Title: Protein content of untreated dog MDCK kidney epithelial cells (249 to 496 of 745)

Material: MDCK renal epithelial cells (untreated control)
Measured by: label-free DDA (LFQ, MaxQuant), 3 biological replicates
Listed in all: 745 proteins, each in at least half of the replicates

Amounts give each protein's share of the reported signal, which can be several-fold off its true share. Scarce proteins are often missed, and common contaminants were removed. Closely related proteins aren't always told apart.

Gene name	Name	Matched species	Abundance (%)
CDC42	Cell division control protein 42 homolog	Canis lupus	0.09
IGF2BP1	Insulin-like growth factor 2 mRNA-binding protein 1	Homo sapiens	0.089
P4HB	Protein disulfide-isomerase	Bos taurus	0.089
VASP	Vasodilator-stimulated phosphoprotein	Canis lupus	0.087
CCN1	CCN family member 1	Homo sapiens	0.086
ANP32A	Acidic leucine-rich nuclear phosphoprotein 32 family member A	Canis lupus	0.086
GDI2	Rab GDP dissociation inhibitor beta	Canis lupus	0.086
MAPRE1	Microtubule-associated protein RP/EB family member 1	Homo sapiens	0.086
SPTBN1	Spectrin beta chain, non-erythrocytic 1	Homo sapiens	0.085
PSMA5	Proteasome subunit alpha type-5	Bos taurus	0.084
GSTP1	Glutathione S-transferase P	Bos taurus	0.084
EIF4H	Eukaryotic translation initiation factor 4H	Bos taurus	0.084
PTGES3	Prostaglandin E synthase 3	Bos taurus	0.083
ARF3	ADP-ribosylation factor 3	Bos taurus	0.083
FBL	rRNA 2'-O-methyltransferase fibrillarin	Homo sapiens	0.083
CAP1	Adenylyl cyclase-associated protein 1	Homo sapiens	0.082
SRSF1	Serine/arginine-rich splicing factor 1	Bos taurus	0.082
ARF4	ADP-ribosylation factor 4	Bos taurus	0.081
EEF1D	Elongation factor 1-delta	Bos taurus	0.081
Ctsz	Cathepsin Z	Bos taurus	0.081
Scp2	Sterol carrier protein 2	Bos taurus	0.08
Pkm	Pyruvate kinase PKM	Mus musculus	0.079
CAP1	Adenylyl cyclase-associated protein 1	Bos taurus	0.079
PCNA	Proliferating cell nuclear antigen	Bos taurus	0.079
PSMA2	Proteasome subunit alpha type-2	Bos taurus	0.079
ST13	Hsc70-interacting protein	Homo sapiens	0.079
Cox5a	Cytochrome c oxidase subunit 5A, mitochondrial	Bos taurus	0.078
ACLY	ATP-citrate synthase	Bos taurus	0.078
CLIC1	Chloride intracellular channel protein 1	Bos taurus	0.078
EIF3A	Eukaryotic translation initiation factor 3 subunit A	Homo sapiens	0.078
RPS15	Small ribosomal subunit protein uS19	Bos taurus	0.078
Btf3	Transcription factor BTF3	Homo sapiens	0.078
EIF2S3	Eukaryotic translation initiation factor 2 subunit 3	Bos taurus	0.078
Psma3	Proteasome subunit alpha type-3	Bos taurus	0.077
TUBB2A	Tubulin beta-2A chain	Bos taurus	0.077
PSMB6	Proteasome subunit beta type-6	Bos taurus	0.076
LRRC59	Leucine-rich repeat-containing protein 59	Bos taurus	0.076
CALU	Calumenin	Bos taurus	0.076
Glud1	Glutamate dehydrogenase 1, mitochondrial	Mus musculus	0.075
PLEC	Plectin	Cricetulus griseus	0.075
RHOA	Transforming protein RhoA	Canis lupus	0.075
GARS1	Glycine--tRNA ligase	Homo sapiens	0.075
Rab1a	Ras-related protein Rab-1A	Canis lupus	0.074
TRIM28	Transcription intermediary factor 1-beta	Homo sapiens	0.074
PSMC2	26S proteasome regulatory subunit 7	Bos taurus	0.074
UBA1	Ubiquitin-like modifier-activating enzyme 1	Bos taurus	0.073
RPN1	Dolichyl-diphosphooligosaccharide--protein glycosyltransferase subunit 1	Canis lupus	0.073
PSMD4	26S proteasome non-ATPase regulatory subunit 4	Bos taurus	0.073
FKBP4	Peptidyl-prolyl cis-trans isomerase FKBP4	Homo sapiens	0.072
TUFM	Elongation factor Tu, mitochondrial	Bos taurus	0.07
SPTAN1	Spectrin alpha chain, non-erythrocytic 1	Homo sapiens	0.069
CNBP	CCHC-type zinc finger nucleic acid binding protein	Bos taurus	0.068
EPRS1	Bifunctional glutamate/proline--tRNA ligase	Homo sapiens	0.068
RAP1B	Ras-related protein Rap-1b	Bos taurus	0.068
VCL	Vinculin	Homo sapiens	0.067
PSMA6	Proteasome subunit alpha type-6	Bos taurus	0.067
EIF5B	Eukaryotic translation initiation factor 5B	Homo sapiens	0.066
SERPINH1	Serpin H1	Bos taurus	0.066
RAB11B/RAB11A	Ras-related protein Rab-11B	Canis lupus	0.065
SRSF3	Serine/arginine-rich splicing factor 3	Bos taurus	0.065
UBE2V1/UBE2V2	Ubiquitin-conjugating enzyme E2 variant 1	Bos taurus	0.065
NUDC	Nuclear migration protein nudC	Bos taurus	0.063
Abce1	ATP-binding cassette sub-family E member 1	Homo sapiens	0.063
ACTR2	Actin-related protein 2	Bos taurus	0.063
SNRPG	Small nuclear ribonucleoprotein G	Bos taurus	0.063
NONO	Non-POU domain-containing octamer-binding protein	Homo sapiens	0.063
TRAP1	Heat shock protein 75 kDa, mitochondrial	Homo sapiens	0.063
VAMP8	Vesicle-associated membrane protein 8	Bos taurus	0.062
CYB5R3	NADH-cytochrome b5 reductase 3	Canis lupus	0.062
YWHAG	14-3-3 protein gamma	Bos taurus	0.062
CBX3	Chromobox protein homolog 3	Homo sapiens	0.062
MAP2K6	Dual specificity mitogen-activated protein kinase kinase 6	Bos taurus	0.061
RAB14	Ras-related protein Rab-14	Homo sapiens	0.061
FKBP3	Peptidyl-prolyl cis-trans isomerase FKBP3	Bos taurus	0.061
Sptbn1	Spectrin beta chain, non-erythrocytic 1	Mus musculus	0.061
CAPRIN1	Caprin-1	Bos taurus	0.061
Mthfd1	C-1-tetrahydrofolate synthase, cytoplasmic	Rattus norvegicus	0.061
PDIA4	Protein disulfide-isomerase A4	Bos taurus	0.061
PABPC4	Polyadenylate-binding protein 4	Homo sapiens	0.061
STMN1	Stathmin	Bos taurus	0.061
DPYSL2	Dihydropyrimidinase-related protein 2	Bos taurus	0.06
ARPC3	Actin-related protein 2/3 complex subunit 3	Bos taurus	0.06
ANXA5	Annexin A5	Bos taurus	0.06
PSMB5	Proteasome subunit beta type-5	Bos taurus	0.059
MAT2A	S-adenosylmethionine synthase isoform type-2	Homo sapiens	0.059
SEPTIN9	Septin-9	Homo sapiens	0.059
ELAVL1	ELAV-like protein 1	Homo sapiens	0.059
ACTR3	Actin-related protein 3	Bos taurus	0.059
RUVBL1	RuvB-like 1	Homo sapiens	0.059
Tmpo	Lamina-associated polypeptide 2, isoforms beta/delta/epsilon/gamma	Homo sapiens	0.058
EIF3E	Eukaryotic translation initiation factor 3 subunit E	Bos taurus	0.058
OLA1	Obg-like ATPase 1	Bos taurus	0.058
SNU13	NHP2-like protein 1	Bos taurus	0.058
EIF2S1	Eukaryotic translation initiation factor 2 subunit 1	Bos taurus	0.058
RAD23B/RAD23A	UV excision repair protein RAD23 homolog B	Bos taurus	0.057
G6PD	Glucose-6-phosphate 1-dehydrogenase	Osphranter robustus	0.057
CAPN2	Calpain-2 catalytic subunit	Bos taurus	0.057
SNRPB	Small nuclear ribonucleoprotein-associated protein B'	Bos taurus	0.056
CLTA	Clathrin light chain A	Bos taurus	0.056
FUS	RNA-binding protein FUS	Bos taurus	0.056
TUBA4A	Tubulin alpha-4A chain	Bos taurus	0.055
RIDA	2-iminobutanoate/2-iminopropanoate deaminase	Bos taurus	0.055
RPN2	Dolichyl-diphosphooligosaccharide--protein glycosyltransferase subunit 2	Canis lupus	0.055
Eif4b	Eukaryotic translation initiation factor 4B	Homo sapiens	0.055
Bzw1	eIF5-mimic protein 2	Homo sapiens	0.054
ARPC2	Actin-related protein 2/3 complex subunit 2	Bos taurus	0.054
RUVBL2	RuvB-like 2	Bos taurus	0.054
ITGB1	Integrin beta-1	Bos taurus	0.053
EIF2S2	Eukaryotic translation initiation factor 2 subunit 2	Bos taurus	0.053
SEPTIN7	Septin-7	Bos taurus	0.053
SQSTM1	Sequestosome-1	Homo sapiens	0.052
Ilf3	Interleukin enhancer-binding factor 3	Homo sapiens	0.052
RAB5B	Ras-related protein Rab-5B	Homo sapiens	0.052
EIF4G1	Eukaryotic translation initiation factor 4 gamma 1	Homo sapiens	0.052
EIF3D	Eukaryotic translation initiation factor 3 subunit D	Bos taurus	0.052
ETFA	Electron transfer flavoprotein subunit alpha, mitochondrial	Bos taurus	0.052
EIF6	Eukaryotic translation initiation factor 6	Bos taurus	0.051
ATP5PO	ATP synthase peripheral stalk subunit OSCP, mitochondrial	Rhinolophus ferrumequinum	0.051
IMPDH2	Inosine-5'-monophosphate dehydrogenase 2	Bos taurus	0.051
Suclg1	Succinate--CoA ligase [ADP/GDP-forming] subunit alpha, mitochondrial	Rattus norvegicus	0.051
EML4	Echinoderm microtubule-associated protein-like 4	Homo sapiens	0.051
KHDRBS1	KH domain-containing, RNA-binding, signal transduction-associated protein 1	Homo sapiens	0.051
CAPG	Macrophage-capping protein	Bos taurus	0.05
P02081	Hemoglobin fetal subunit beta	Alces alces	0.05
PPA1	Inorganic pyrophosphatase	Bos taurus	0.05
Lypla2	Acyl-protein thioesterase 2	Homo sapiens	0.05
EIF3C	Eukaryotic translation initiation factor 3 subunit C	Bos taurus	0.05
Ddx17	Probable ATP-dependent RNA helicase DDX17	Homo sapiens	0.049
RPS10	Small ribosomal subunit protein eS10	Bos taurus	0.049
SNRPF	Small nuclear ribonucleoprotein F	Bos taurus	0.049
DHX9	ATP-dependent RNA helicase A	Bos taurus	0.049
EPHA2	Ephrin type-A receptor 2	Homo sapiens	0.049
SEC61B	Protein transport protein Sec61 subunit beta	Canis lupus	0.048
NAP1L1	Nucleosome assembly protein 1-like 1	Bos taurus	0.048
TUBB6	Tubulin beta-6 chain	Bos taurus	0.048
COX4I1	Cytochrome c oxidase subunit 4 isoform 1, mitochondrial	Bos taurus	0.047
MCM5	DNA replication licensing factor MCM5	Bos taurus	0.047
CDK1/CDK5/CDK4	Cyclin-dependent kinase 1	Bos taurus	0.047
Tln1	Talin-1	Homo sapiens	0.047
RAB7A	Ras-related protein Rab-7a	Canis lupus	0.046
AHCY	Adenosylhomocysteinase	Bos taurus	0.046
PSMB1	Proteasome subunit beta type-1	Bos taurus	0.046
OAT	Ornithine aminotransferase, mitochondrial	Bos taurus	0.046
EIF3I	Eukaryotic translation initiation factor 3 subunit I	Bos taurus	0.046
PSMD7	26S proteasome non-ATPase regulatory subunit 7	Bos taurus	0.046
TXNDC17	Thioredoxin domain-containing protein 17	Homo sapiens	0.046
NUTF2	Nuclear transport factor 2	Bos taurus	0.045
ATP5F1C	ATP synthase F(1) complex subunit gamma, mitochondrial	Bos taurus	0.045
TOP2A	DNA topoisomerase 2-alpha	Homo sapiens	0.045
DARS1	Aspartate--tRNA ligase, cytoplasmic	Homo sapiens	0.045
RPL9	Large ribosomal subunit protein uL6	Bos taurus	0.045
CTNNA1	Catenin alpha-1	Bos taurus	0.045
HMGB2	High mobility group protein B2	Bos taurus	0.045
SEPTIN2	Septin-2	Bos taurus	0.045
PSMA4	Proteasome subunit alpha type-4	Bos taurus	0.044
TPM4	Tropomyosin alpha-4 chain	Equus caballus	0.044
HINT1	Adenosine 5'-monophosphoramidase HINT1	Bos taurus	0.044
Cs	Citrate synthase, mitochondrial	Bos taurus	0.044
TRA2B	Transformer-2 protein homolog beta	Bos taurus	0.044
PSMD13	26S proteasome non-ATPase regulatory subunit 13	Bos taurus	0.044
SRSF7	Serine/arginine-rich splicing factor 7	Bos taurus	0.043
GPI	Glucose-6-phosphate isomerase	Bos taurus	0.043
UBA2	SUMO-activating enzyme subunit 2	Homo sapiens	0.043
ILF2	Interleukin enhancer-binding factor 2	Homo sapiens	0.042
PRDX3	Thioredoxin-dependent peroxide reductase, mitochondrial	Bos taurus	0.042
PDIA4	Protein disulfide-isomerase A4	Homo sapiens	0.042
SND1	Staphylococcal nuclease domain-containing protein 1	Bos taurus	0.042
LAD1	Ladinin-1	Homo sapiens	0.041
TES	Testin	Callithrix jacchus	0.041
ATIC	Bifunctional purine biosynthesis protein ATIC	Homo sapiens	0.041
LASP1	LIM and SH3 domain protein 1	Bos taurus	0.041
LRPPRC	Leucine-rich PPR motif-containing protein, mitochondrial	Homo sapiens	0.041
UBE2M	NEDD8-conjugating enzyme Ubc12	Bos taurus	0.04
SNRNP70	U1 small nuclear ribonucleoprotein 70 kDa	Bos taurus	0.04
H1-5	Histone H1.5	Homo sapiens	0.04
ABCF2	ATP-binding cassette sub-family F member 2	Bos taurus	0.04
Pdia6	Protein disulfide-isomerase A6	Mus musculus	0.04
Atic	Bifunctional purine biosynthesis protein ATIC	Mus musculus	0.04
SH3BGRL3	SH3 domain-binding glutamic acid-rich-like protein 3	Bos taurus	0.04
EIF4A3	Eukaryotic initiation factor 4A-III	Bos taurus	0.039
SAE1	SUMO-activating enzyme subunit 1	Bos taurus	0.039
ETF1	Eukaryotic peptide chain release factor subunit 1	Bos taurus	0.039
BUB3	Mitotic checkpoint protein BUB3	Bos taurus	0.039
PSMC5	26S proteasome regulatory subunit 8	Bos taurus	0.039
DMXL1	DmX-like protein 1	Homo sapiens	0.039
MATR3	Matrin-3	Homo sapiens	0.038
HADHB	Trifunctional enzyme subunit beta, mitochondrial	Bos taurus	0.038
CAPZB	F-actin-capping protein subunit beta	Bos taurus	0.038
MIF	Macrophage migration inhibitory factor	Bos taurus	0.038
FLNB	Filamin-B	Homo sapiens	0.038
DNAJA2	DnaJ homolog subfamily A member 2	Bos taurus	0.038
Csde1	Cold shock domain-containing protein E1	Homo sapiens	0.037
Ckap4	Cytoskeleton-associated protein 4	Homo sapiens	0.037
LGB	Beta-lactoglobulin	Bos taurus	0.037
SNRPD1	Small nuclear ribonucleoprotein Sm D1	Bos taurus	0.037
Psmd14	26S proteasome non-ATPase regulatory subunit 14	Homo sapiens	0.037
Ccn1	CCN family member 1	Mus musculus	0.037
DDOST	Dolichyl-diphosphooligosaccharide--protein glycosyltransferase 48 kDa subunit	Canis lupus	0.037
NASP	Nuclear autoantigenic sperm protein	Bos taurus	0.036
EIF5	Eukaryotic translation initiation factor 5	Homo sapiens	0.036
HSBP1	Heat shock factor-binding protein 1	Bos taurus	0.036
PSMD11	26S proteasome non-ATPase regulatory subunit 11	Bos taurus	0.036
APEX1	DNA repair nuclease/redox regulator APEX1	Bos taurus	0.036
PARK7	Parkinson disease protein 7 homolog	Bos taurus	0.036
SNRPA	U1 small nuclear ribonucleoprotein A	Bos taurus	0.036
GNAI3	Guanine nucleotide-binding protein G(i) subunit alpha-3	Bos taurus	0.036
EIF3F	Eukaryotic translation initiation factor 3 subunit F	Homo sapiens	0.036
SF3B6	Splicing factor 3B subunit 6	Homo sapiens	0.036
ALDOC	Fructose-bisphosphate aldolase C	Homo sapiens	0.036
Kpna2	Importin subunit alpha-1	Mus musculus	0.036
TUBB8	Tubulin beta-8 chain	Homo sapiens	0.036
EIF3B	Eukaryotic translation initiation factor 3 subunit B	Bos taurus	0.036
PPP2R1A	Serine/threonine-protein phosphatase 2A 65 kDa regulatory subunit A alpha isoform	Bos taurus	0.036
CTH	Cystathionine gamma-lyase	Homo sapiens	0.036
STRAP	Serine-threonine kinase receptor-associated protein	Bos taurus	0.035
GSPT2	Eukaryotic peptide chain release factor GTP-binding subunit ERF3B	Homo sapiens	0.035
FASN	Fatty acid synthase	Bos taurus	0.035
PDHB	Pyruvate dehydrogenase E1 component subunit beta, mitochondrial	Bos taurus	0.035
SF3B3	Splicing factor 3B subunit 3	Bos taurus	0.035
ATP5F1C	ATP synthase F(1) complex subunit gamma, mitochondrial	Macaca fascicularis	0.035
EIF3L	Eukaryotic translation initiation factor 3 subunit L	Bos taurus	0.035
ALYREF	THO complex subunit 4	Bos taurus	0.035
Lrpprc	Leucine-rich PPR motif-containing protein, mitochondrial	Rattus norvegicus	0.035
MCM7	DNA replication licensing factor MCM7	Bos taurus	0.035
Sf3a3	Splicing factor 3A subunit 3	Mus musculus	0.034
ATP1B1	Sodium/potassium-transporting ATPase subunit beta-1	Canis lupus	0.034
YWHAH	14-3-3 protein eta	Bos taurus	0.034
HYOU1	Hypoxia up-regulated protein 1	Cricetulus griseus	0.034
ANXA8	Annexin A8	Bos taurus	0.034
SF1	Splicing factor 1	Homo sapiens	0.034
DYNLL1	Dynein light chain 1, cytoplasmic	Bos taurus	0.034
MYL12A/MYL9	Myosin regulatory light chain 12A	Bos taurus	0.033
DHX15	ATP-dependent RNA helicase DHX15	Homo sapiens	0.033
HNRNPUL2	Heterogeneous nuclear ribonucleoprotein U-like protein 2	Homo sapiens	0.033
PPID	Peptidyl-prolyl cis-trans isomerase D	Bos taurus	0.033
MACROH2A1	Core histone macro-H2A.1	Homo sapiens	0.033
HDGF	Hepatoma-derived growth factor	Bos taurus	0.032
NOP56	Nucleolar protein 56	Bos taurus	0.032
HNRNPF	Heterogeneous nuclear ribonucleoprotein F	Bos taurus	0.032
Psmb4	Proteasome subunit beta type-4	Bos taurus	0.032
ATP2A2	Sarcoplasmic/endoplasmic reticulum calcium ATPase 2	Canis lupus	0.032
API5	Apoptosis inhibitor 5	Homo sapiens	0.032
AP2B1	AP-2 complex subunit beta	Bos taurus	0.031
FH	Fumarate hydratase, mitochondrial	Homo sapiens	0.031
Fubp1	Far upstream element-binding protein 1	Homo sapiens	0.031
MCM2	DNA replication licensing factor MCM2	Homo sapiens	0.031
Ssrp1	FACT complex subunit SSRP1	Homo sapiens	0.031
PSMD5	26S proteasome non-ATPase regulatory subunit 5	Bos taurus	0.03